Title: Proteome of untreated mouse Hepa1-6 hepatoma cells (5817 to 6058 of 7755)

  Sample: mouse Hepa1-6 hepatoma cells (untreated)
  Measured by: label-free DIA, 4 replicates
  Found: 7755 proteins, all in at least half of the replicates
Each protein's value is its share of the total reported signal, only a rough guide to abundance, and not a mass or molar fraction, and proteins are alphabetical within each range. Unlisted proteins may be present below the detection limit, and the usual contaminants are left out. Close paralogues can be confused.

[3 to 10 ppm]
  Abcd1
  Acot11
  Acp5
  Actmap
  Adcy6
  Adprm
  Agap3
  Akirin2
  Akr1c18
  Amd2/Amd1
  Ankrd13c
  Apobec1
  Arhgap39
  Arih2
  Armc9
  Armh3
  Asnsd1
  Atg2a
  Atg2b
  Atn1
  Atrn
  B4galt7
  Bag4
  Bckdhb
  Bend7
  Birc5
  Bmi1
  Borcs5
  Bub1
  Bud13
  C9orf72
  Cactin
  Cand2
  Casp2
  Castor1
  Cdc37l1
  Cdin1
  Chek2
  Chmp4c
  Chtf8
  Clasp2
  Clk3
  Cln3
  Cmtm4
  Cmtr2
  Cnot6l
  Cop1
  Crbn
  Csgalnact2
  Csn3
  Ctu1
  Custos
  Dctn5
  Dennd5a
  Dgcr8
  Dhx57
  Dis3l
  Dmxl2
  Dnajc25
  Dnase2
  Dnmt3a
  Dock9
  Drosha
  Dvl1
  Ece1
  Eef2kmt
  Efemp2
  Ehd2
  Elf1
  Ell
  Elp5
  Entpd6
  Entpd7
  Errfi1
  Ets2
  Fads3
  Fam185a
  Fam199x
  Fastkd3
  Fbxo4
  Flcn
  Focad
  Foxm1
  Foxo3
  Fsaf1
  Furin
  Galns
  Gcfc2
  Gcsh
  Gpsm2
  Hcfc2
  Hemk2
  Id1
  Ift140
  Il17rd
  Ino80b
  Ino80d
  Inpp4b
  Inpp5k
  Ip6k1
  Isoc2a
  Jak2
  Kank1
  Kdm1b
  Kdm4c
  Kif3c
  Klhl42
  Klra2
  Limk1
  Lipt2
  Lrch3
  Lrig1
  Lrp12
  Map3k2
  Map3k5
  Map3k7
  Mast4
  Mb21d2
  Mcrs1
  Med25
  Mgat4b
  Mgrn1
  Mlx
  Mnt
  Msantd4
  Msra
  Mtfr1l
  Mtnap1
  Mtnd1
  Mtrr
  Mtss1
  Myh10
  Nadk
  Napepld
  Ncald
  Ncapg2
  Ncor1
  Ndufaf6
  Nfya
  Nmnat3
  Nol3
  Nrp2
  Nudt13
  Nuf2
  Oma1
  Orc6
  Pcbp4
  Pcnx3
  Phc3
  Phrf1
  Pnisr
  Polr3d
  Polr3e
  Polr3g
  Ppil2
  Prkab2
  Prmt6
  Ptov1
  Pwwp3a
  Pyhin1
  Q8C3W1 Uncharacterized protein C1orf198 homolog
  Q8R3Y5 Uncharacterized protein C19orf47 homolog
  Q91WE4 UPF0729 protein C18orf32 homolog
  Qsox2
  Rab5if
  Rasgrf2
  Rassf8
  Rcc1l
  Reep4
  Retreg3
  Ring1
  Rmnd5b
  Rnd3
  Rnf19a
  Rpusd2
  Rufy3
  Rusc2
  Sac3d1
  Samd4b
  Scap
  Sel1l3
  Selenoi
  Sema4b
  Sgtb
  Sh3rf1
  Slc35f6
  Slc4a10
  Slco1a5
  Smarcal1
  Smim12
  Smox
  Snta1
  Snx14
  Snx33
  Socs3
  Spty2d1
  St3gal6
  Stx11
  Sugp2
  Sun2
  Surf2
  Szrd1
  Tada1
  Taf10
  Tapt1
  Tex2
  Tex30
  Thumpd2
  Timp1
  Tk2
  Tle1
  Tmem135
  Tmem168
  Tmem185b
  Tmem201
  Tmem254
  Tnrc6b
  Trim2
  Trim65
  Trip4
  Trmt12
  Tsen2
  Ttc3
  Tti2
  Tubal3
  Tut4
  Txnip
  Ubac2
  Ubxn8
  Ugt1a6
  Usp28
  Usp3
  Vcam1
  Vnn1
  Wdtc1
  Whr1
  Yju2
  Zdhhc20
  Zfhx3
  Znf503
  Znf703
  Znf800